## IGF2BP3 (Insulin like growth factor 2 mRNA binding protein 3) in Chlorocebus sabaeus [A0A0D9RNC9]

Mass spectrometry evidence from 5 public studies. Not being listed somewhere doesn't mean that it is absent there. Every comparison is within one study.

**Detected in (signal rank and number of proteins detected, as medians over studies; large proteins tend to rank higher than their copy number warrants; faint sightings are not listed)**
COS-7 cells  rank 400 of 7900 (1 study)
Vero E6 cells (Chlorocebus sabaeus with Severe acute respiratory syndrome coronavirus 2)  rank 720 of 4300 (4 studies, 300 to 1300)
Vero E6 cells  rank 1100 of 5100 (2 studies, 400 to 1700)